Title: Jpt1 Jupiter microtubule associated homolog 1, Mus musculus [P97825] (entries 1 to 172 of 345)

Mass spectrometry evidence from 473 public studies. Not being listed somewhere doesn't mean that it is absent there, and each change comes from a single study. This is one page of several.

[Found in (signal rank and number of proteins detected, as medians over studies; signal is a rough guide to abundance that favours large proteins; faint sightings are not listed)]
- pancreatic cancer cells	no. 230 of 7100 (1 study)
- Renca cells	no. 130 of 920 (1 study)
- round spermatids	no. 370 of 6100 (2 studies, 240 to 500)
- immortalized bone marrow-derived macrophages	no. 330 of 4400 (5 studies, 200 to 1000)
- small cell lung cancer cells	no. 400 of 5700 (1 study)
- orthotopic ovarian tumor	no. 180 of 930 (1 study)
- C2C12 myoblasts	no. 260 of 1700 (1 study)
- full-grown oocytes	no. 300 of 2200 (1 study)
- mammary tumor cells	no. 380 of 2700 (1 study)
- BMA3.1A7 cells	no. 550 of 5500 (1 study)
- embryonic cerebral cortex	no. 580 of 6200 (2 studies, 320 to 840)
- neuroblastoma tumor	no. 720 of 8200 (2 studies, 260 to 1200)
- renal proximal tubule cells	no. 360 of 2000 (1 study)
- Pfa1 embryonic fibroblasts	no. 380 of 1900 (1 study)
- oocytes and preimplantation embryos	no. 470 of 2600 (1 study)
- neocortex	no. 690 of 5100 (1 study)
- 1-cell embryo	no. 520 of 2500 (1 study)
- Pfa1 cells	no. 680 of 4100 (1 study)
- pancreatic cancer organoids	no. 760 of 5100 (1 study)
- muscle stem cells	no. 840 of 5900 (2 studies, 680 to 1000)
- neural progenitor cells	no. 750 of 4600 (2 studies, 560 to 940)
- activated T cells	no. 540 of 2300 (1 study)
- CD8+ T cells	no. 930 of 6100 (12 studies, middle half 500 to 1800)
- γδT17 cells	no. 970 of 6100 (1 study)
- MutuDC cells	no. 1000 of 6400 (1 study)
- thymus	no. 1200 of 7800 (3 studies, 590 to 2900)
- Hepa 1-6 cells	no. 1200 of 7800 (1 study)
- lineage-negative bone marrow cells	no. 830 of 4000 (1 study)
- lung adenocarcinoma cells	no. 990 of 5500 (1 study)
- spleen T cells	no. 780 of 3300 (1 study)
- 3T3-L1 adipocytes	no. 740 of 3000 (1 study)
- blood progenitor cells	no. 1300 of 8300 (1 study)
- cytotoxic T cells	no. 1100 of 6600 (5 studies, 410 to 1300)
- 8-cell embryo	no. 680 of 2400 (1 study)
- bone marrow pro/pre-B cells	no. 910 of 4200 (1 study)
- hematopoietic progenitor cells	no. 1100 of 6600 (1 study)
- mast cells	no. 1100 of 6600 (1 study)
- bone marrow-derived macrophages (Mus musculus with Mycobacterium avium)	no. 660 of 2100 (1 study)
- spermatocytes	no. 1200 of 7000 (1 study)
- 4-cell embryo	no. 650 of 2000 (1 study)
- B16-F10 cells	no. 1300 of 7400 (1 study)
- cardiac outflow tract	no. 1200 of 6200 (1 study)
- intestinal organoids	no. 1000 of 4600 (3 studies, 780 to 2200)
- activated splenocytes	no. 1100 of 5000 (1 study)
- GT1-7 cells	no. 920 of 3700 (1 study)
- Hoxb8-derived macrophages	no. 1100 of 5100 (2 studies, 540 to 1600)
- testis	no. 1200 of 6600 (6 studies, 1100 to 2600)
- 2-cell embryo	no. 740 of 2200 (1 study)
- preMegE bone marrow progenitors	no. 1000 of 4200 (1 study)
- Neuro-2a cells	no. 1400 of 6900 (3 studies, 1100 to 2700)
- J774A.1 cells	no. 1300 of 5900 (1 study)
- NCU10K cells	no. 1000 of 3600 (1 study)
- cortical neurons	no. 1200 of 5200 (8 studies, middle half 580 to 1800)
- bone marrow monocytes	no. 1100 of 4100 (1 study)
- activated B cells	no. 1500 of 7800 (2 studies, 1300 to 1700)
- RAW264.7 cells	no. 1200 of 5100 (4 studies, 930 to 1800)
- hypothalamus	no. 1400 of 6200 (6 studies, 70 to 3200)
- NIH-3T3 cells	no. 1200 of 4900 (7 studies, 540 to 3000)
- macrophages	no. 1300 of 5500 (2 studies, 880 to 1700)
- cortex	no. 1000 of 3400 (4 studies, 520 to 2100)
- inhibitory forebrain neurons	no. 1100 of 3800 (1 study)
- MII oocytes	no. 1100 of 3800 (4 studies, 390 to 2100)
- granulosa cells	no. 1000 of 3200 (1 study)
- mIMCD-3 cells	no. 1200 of 4700 (1 study)
- Hoxb8 progenitor cells	no. 1300 of 4800 (1 study)
- neural stem cells	no. 1200 of 4000 (3 studies, 900 to 2700)
- spermatogonia	no. 1400 of 5900 (2 studies, 1100 to 1800)
- IMG microglial cells	no. 1600 of 7700 (2 studies, 1100 to 2200)
- blood plasma	no. 950 of 2400 (1 study)
- CD4+ T cells	no. 1500 of 5600 (7 studies, 610 to 2800)
- AML12 cells	no. 1300 of 4100 (3 studies, 640 to 2500)
- preCFU-E bone marrow progenitors	no. 1300 of 4400 (1 study)
- osteoclasts	no. 1200 of 3400 (1 study)
- spleen	no. 1700 of 6800 (10 studies, middle half 1200 to 2400)
- induced regulatory T cells	no. 1300 of 3800 (1 study)
- cecum	no. 1300 of 4200 (1 study)
- bone marrow inflammatory monocytes	no. 1700 of 6700 (1 study)
- naive CD4+ T cells	no. 1200 of 3100 (1 study)
- cochlea	no. 810 of 1500 (1 study)
- ovary	no. 1900 of 7900 (1 study)
- gonadal white adipocytes	no. 1900 of 7600 (1 study)
- AML cells	no. 1600 of 5600 (1 study)
- colonic mucus	no. 840 of 1500 (1 study)
- Ba/F3 cells	no. 1500 of 4900 (3 studies, 920 to 2700)
- olfactory bulb	no. 1200 of 3200 (2 studies, 840 to 1600)
- bone marrow-derived macrophages	no. 1400 of 4300 (12 studies, middle half 820 to 2700)
- cultured hippocampal neurons	no. 1500 of 4400 (1 study)
- kidney medullary cells	no. 1400 of 4200 (1 study)
- cortico-hippocampal neurons	no. 1400 of 3800 (1 study)
- heart left ventricle	no. 1300 of 3500 (2 studies, 1100 to 1500)
- T cells	no. 1800 of 6800 (2 studies, 690 to 3000)
- C2C12 myotubes	no. 1400 of 3800 (3 studies, 510 to 3700)
- right ventricle	no. 1600 of 5100 (1 study)
- primary myoblasts	no. 1600 of 5000 (2 studies, 990 to 2300)
- peritoneal macrophages	no. 1900 of 6800 (1 study)
- pluripotent stem cells	no. 1900 of 7000 (1 study)
- mixed forebrain culture	no. 1300 of 3300 (1 study)
- embryo head	no. 2000 of 7400 (1 study)
- LM3 cells	no. 1800 of 5800 (1 study)
- embryonic fibroblasts	no. 1700 of 5500 (23 studies, middle half 790 to 2400)
- KPK cells	no. 1400 of 3700 (1 study)
- hepatoma cells	no. 2200 of 8600 (1 study)
- left ventricle	no. 1700 of 5100 (2 studies, 1600 to 1800)
- bEnd.3 cells	no. 1700 of 5300 (2 studies, 1500 to 1900)
- pancreatic epithelial cells	no. 1700 of 5400 (1 study)
- pre-B cells	no. 1300 of 3000 (2 studies, 690 to 1900)
- RIL-175 cells	no. 1000 of 1900 (1 study)
- oocytes	no. 1400 of 3600 (3 studies, 1200 to 2200)
- spleen B cells	no. 1800 of 5300 (1 study)
- cortical neurons (Mus musculus with West Nile virus)	no. 1700 of 4800 (1 study)
- somites	no. 2100 of 7500 (1 study)
- dentate gyrus	no. 1700 of 4700 (1 study)
- hippocampal neurons	no. 2200 of 8000 (1 study)
- intestinal crypts	no. 1600 of 4100 (1 study)
- cerebral cortex	no. 1900 of 5600 (10 studies, middle half 1700 to 2400)
- E0771 cells	no. 2000 of 6000 (1 study)
- posterior presomitic mesoderm	no. 2200 of 7400 (1 study)
- muscle satellite cells	no. 1300 of 2700 (1 study)
- embryonic stem cells	no. 1800 of 4900 (24 studies, middle half 1400 to 2400)
- lung tumor	no. 1900 of 5000 (2 studies, 1800 to 1900)
- rectus femoris muscle	no. 1400 of 2700 (1 study)
- splenic CD4+ T cells	no. 1100 of 1700 (1 study)
- CGR8 cells	no. 2100 of 6000 (1 study)
- striatum	no. 1800 of 4700 (5 studies, 1100 to 4900)
- MPC3 cells	no. 1400 of 2500 (1 study)
- late 2-cell embryo	no. 2000 of 5200 (2 studies, 1800 to 2200)
- reprogrammed hepatocytes	no. 1700 of 3800 (1 study)
- left atrium	no. 2100 of 5500 (1 study)
- skeletal muscle	no. 1700 of 3800 (7 studies, 480 to 2800)
- cortical cultures	no. 1500 of 2700 (2 studies, 170 to 2800)
- BV-2 cells	no. 2300 of 6200 (3 studies, 1300 to 2300)
- anterior presomitic mesoderm	no. 2500 of 7500 (1 study)
- lymph node T cells	no. 2400 of 7000 (1 study)
- muscle	no. 1700 of 3500 (1 study)
- marginal zone B cells	no. 2100 of 4900 (1 study)
- splenic marginal zone B cells	no. 2100 of 4900 (1 study)
- right atrium	no. 2200 of 5500 (1 study)
- blood basophils	no. 1800 of 3700 (1 study)
- Hoxb8-FL cells	no. 1500 of 2600 (1 study)
- sciatic nerve	no. 2300 of 5800 (2 studies, 940 to 3600)
- leukemia stem cells	no. 2300 of 6100 (2 studies, 1800 to 2900)
- embryo	no. 2200 of 5400 (2 studies, 1400 to 3000)
- reticulocytes	no. 1300 of 1900 (1 study)
- spinal cord stem cell cultures	no. 2100 of 4900 (1 study)
- prefrontal cortex	no. 2400 of 6200 (3 studies, 2200 to 4000)
- Paneth cells	no. 2100 of 4600 (1 study)
- peritoneal exudate cells	no. 2100 of 4700 (1 study)
- bone marrow-derived dendritic cells	no. 1700 of 2900 (2 studies, 1200 to 2100)
- epididymal white adipose tissue	no. 2400 of 5500 (4 studies, 1100 to 2900)
- hippocampus	no. 2100 of 4400 (27 studies, middle half 1600 to 2400)
- brain	no. 2100 of 4400 (29 studies, middle half 1700 to 2700)
- heart	no. 2100 of 4100 (24 studies, middle half 1400 to 2300)
- glomerulus	no. 2600 of 6200 (2 studies, 2200 to 2900)
- iKras PDAC cells	no. 2300 of 5100 (1 study)
- Paneth cells (Mus musculus with Salmonella enterica)	no. 2200 of 4600 (1 study)
- intestine	no. 2900 of 7600 (3 studies, 2200 to 2900)
- subcutaneous white adipose tissue	no. 2700 of 6900 (2 studies, 2200 to 3200)
- aorta	no. 2300 of 4800 (1 study)
- cultured microglia	no. 2800 of 7000 (1 study)
- colon	no. 2600 of 6100 (6 studies, 940 to 3200)
- stomach	no. 3000 of 8000 (2 studies, 2700 to 3300)
- brainstem	no. 2300 of 5000 (2 studies, 1700 to 3000)
- ML-1 cells	no. 2800 of 7000 (1 study)
- forebrain	no. 2900 of 7600 (1 study)
- lung fibroblasts	no. 2800 of 7100 (1 study)
- quadriceps muscle	no. 2200 of 4200 (2 studies, 1200 to 3100)
- bone marrow neutrophils	no. 2100 of 3700 (2 studies, 2000 to 2100)
- head	no. 2600 of 5800 (1 study)
- skin fibroblasts	no. 2500 of 5400 (1 study)
- late 1-cell embryo	no. 2500 of 5200 (2 studies, 1500 to 3600)
- peritoneal mast cells	no. 2400 of 4700 (1 study)
- distal colon	no. 2700 of 6000 (1 study)